== Saccharomyces cerevisiae YOL036W, Uncharacterized protein YOL036W ==

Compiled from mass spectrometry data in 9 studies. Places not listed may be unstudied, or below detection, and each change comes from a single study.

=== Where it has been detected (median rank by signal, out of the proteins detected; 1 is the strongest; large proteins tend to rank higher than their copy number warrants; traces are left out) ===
* cultured cells | rank 2200 of 3900 (4 studies, 1700 to 2500)

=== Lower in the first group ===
* Zeocin vs untreated, in wild-type cells [chromatin fraction of alpha-factor G1-arrested Saccharomyces cerevisiae cells]: 1.4x (n=3)
* spe1 deletion vs wild type, both under 6 h nitrogen starvation [Saccharomyces cerevisiae BY4741 yeast cells]: quantified only in wild type (n=4)
* 2 h glycerol at 37°C vs glucose, wild type [Saccharomyces cerevisiae BY4741 cells]: 1.8x (n=4)

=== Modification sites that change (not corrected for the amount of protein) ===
* S158 phosphorylation (Q08206): heat shock vs exponential growth, both untreated [Saccharomyces cerevisiae cells grown in SD medium]: 2.6x higher (n=3)
* S158 and/or S161 phosphorylation (Q08206): starvation vs exponential growth [Saccharomyces cerevisiae BY4741 cells]: quantified only in Exponential (n=2)
* S314 phosphorylation (Q08206): rapamycin for 1 h vs untreated, in npr1 deletion cells [Saccharomyces cerevisiae cells grown in synthetic dextrose complete medium]: 1.7x lower (n=3)
* S314 and/or S317 phosphorylation (Q08206): starvation vs exponential growth [Saccharomyces cerevisiae BY4741 cells]: quantified only in Exponential (n=2)
* S337 phosphorylation (Q08206): nitrogen starvation vs exponential growth, wild type [Saccharomyces cerevisiae wild-type cells grown in synthetic dextrose complete medium]: 3.3x lower (n=6)
* S367 phosphorylation (Q08206): nitrogen starvation vs exponential growth, wild type [Saccharomyces cerevisiae wild-type cells grown in synthetic dextrose complete medium]: 1.5x higher (n=6)
* S371 phosphorylation (Q08206): rapamycin for 1 h vs untreated, in npr1 deletion cells [Saccharomyces cerevisiae cells grown in synthetic dextrose complete medium]: 1.8x lower (n=3)
* S371 phosphorylation (Q08206): heat shock vs exponential growth, both untreated [Saccharomyces cerevisiae cells grown in SD medium]: quantified only in heat shock untreated (n=3)
* S371 phosphorylation (Q08206): starvation vs exponential growth [Saccharomyces cerevisiae BY4741 cells]: quantified only in Exponential (n=2)
* S425 phosphorylation (Q08206): nitrogen starvation vs exponential growth, wild type [Saccharomyces cerevisiae wild-type cells grown in synthetic dextrose complete medium]: 2.8x lower (n=6)
* S481 phosphorylation (Q08206): nitrogen starvation vs exponential growth, wild type [Saccharomyces cerevisiae wild-type cells grown in synthetic dextrose complete medium]: 2.1x lower (n=6)
* S521 phosphorylation (Q08206): nitrogen starvation vs exponential growth, wild type [Saccharomyces cerevisiae wild-type cells grown in synthetic dextrose complete medium]: 1.9x lower (n=6)
* S535 phosphorylation (Q08206): rim15 deletion vs wild type, both treated with rapamycin for 1 h [Saccharomyces cerevisiae cells grown in synthetic dextrose complete medium]: 3.7x lower (n=3)
* S596 phosphorylation (Q08206): rapamycin for 1 h vs untreated, in npr1 deletion cells [Saccharomyces cerevisiae cells grown in synthetic dextrose complete medium]: 1.8x lower (n=3)
* T101 phosphorylation (Q08206): rapamycin for 1 h vs untreated, in npr1 deletion cells [Saccharomyces cerevisiae cells grown in synthetic dextrose complete medium]: 1.8x lower (n=3)
* T101 and/or S104 phosphorylation (Q08206): nitrogen starvation vs exponential growth, wild type [Saccharomyces cerevisiae wild-type cells grown in synthetic dextrose complete medium]: 2x lower (n=6)
* T101 and/or S104 phosphorylation (Q08206): starvation vs exponential growth [Saccharomyces cerevisiae BY4741 cells]: quantified only in Exponential (n=2)
* T353 phosphorylation (Q08206): rapamycin for 1 h vs untreated, in npr1 deletion cells [Saccharomyces cerevisiae cells grown in synthetic dextrose complete medium]: 1.6x lower (n=3)
* T353 phosphorylation (Q08206): starvation vs exponential growth [Saccharomyces cerevisiae BY4741 cells]: quantified only in Exponential (n=2)
* T444 phosphorylation (Q08206): nitrogen starvation vs exponential growth, wild type [Saccharomyces cerevisiae wild-type cells grown in synthetic dextrose complete medium]: 1.9x lower (n=6)
* T573 phosphorylation (Q08206): nitrogen starvation vs exponential growth, wild type [Saccharomyces cerevisiae wild-type cells grown in synthetic dextrose complete medium]: 2.4x lower (n=6)
* T595 phosphorylation (Q08206): rapamycin for 1 h vs untreated, in npr1 deletion cells [Saccharomyces cerevisiae cells grown in synthetic dextrose complete medium]: 2x lower (n=3)